Title: Mytilus galloprovincialis MGAL_10B040490 (Malic enzyme)

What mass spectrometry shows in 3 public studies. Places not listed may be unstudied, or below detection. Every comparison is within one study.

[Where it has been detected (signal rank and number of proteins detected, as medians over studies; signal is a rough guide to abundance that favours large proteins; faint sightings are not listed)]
• oocytes | no. 200 of 2700 (1 study)
• hemocytes | no. 190 of 1100 (1 study)
• gill | no. 720 of 3600 (1 study)